== Rattus norvegicus Nup160, Nucleoporin 160 ==

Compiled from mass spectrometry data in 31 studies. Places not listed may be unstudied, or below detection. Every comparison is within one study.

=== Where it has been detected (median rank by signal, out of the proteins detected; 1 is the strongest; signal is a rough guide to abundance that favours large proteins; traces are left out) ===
- atrial cardiomyocytes	rank 200 of 4400 (1 study)
- nucleus accumbens	rank 500 of 4600 (1 study)
- heart primordium	rank 1100 of 7200 (1 study)
- primitive heart tube	rank 1400 of 7100 (1 study)
- R28 cells	rank 1100 of 4200 (1 study)
- RCS cells	rank 1200 of 3400 (1 study)
- spinal cord	rank 1900 of 7100 (1 study)
- astrocytes	rank 1400 of 3700 (1 study)
- cardiomyocyte-neuron co-culture	rank 1200 of 2500 (1 study)
- INS-1E cells	rank 2500 of 10000 (1 study)
- neurointermediate lobe of pituitary	rank 2100 of 7400 (2 studies, 1900 to 2300)
- thymus	rank 1800 of 3800 (1 study)
- submandibular gland	rank 2100 of 4700 (1 study)
- NR8383 cells	rank 2500 of 6000 (1 study)
- Sertoli cells	rank 2200 of 4400 (1 study)
- liver	rank 2500 of 5300 (2 studies, 2200 to 2800)
- bone marrow mesenchymal stromal cells	rank 2900 of 7300 (1 study)
- PC12 cells	rank 2100 of 3600 (1 study)
- trigeminal ganglion	rank 2700 of 4800 (1 study)
- prostate	rank 2500 of 3900 (1 study)
- cardiomyocytes	rank 3000 of 5500 (1 study)
- heart	rank 3300 of 6700 (1 study)
- INS-1 cells	rank 2900 of 4600 (1 study)
- glomerulus	rank 3800 of 6200 (1 study)
- right atrium	rank 3800 of 5700 (1 study)
- hippocampus	rank 4600 of 8000 (3 studies, 3900 to 4700)
- kidney	rank 4600 of 7600 (2 studies, 4100 to 5100)
- kidney tubules	rank 4200 of 5900 (1 study)

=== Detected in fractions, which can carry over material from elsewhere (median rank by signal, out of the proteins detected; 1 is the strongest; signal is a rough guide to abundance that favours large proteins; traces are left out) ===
- INS-1E cells, nucleus	rank 320 of 9300 (1 study)
- L6 myoblasts, membranes	rank 1400 of 6200 (1 study)

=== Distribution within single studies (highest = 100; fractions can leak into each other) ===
- fractions of INS-1E cells: nucleus 100, whole 5, cytoplasm 1, membranes 1

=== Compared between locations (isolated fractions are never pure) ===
- cytoplasm vs total lysate, in Rattus norvegicus INS-1E cells: 5.5-fold lower (n=3)
- membrane fraction vs total lysate, in Rattus norvegicus INS-1E cells: 9.4-fold lower (n=3)
- nucleus vs total lysate, in Rattus norvegicus INS-1E cells: 18-fold higher (n=3)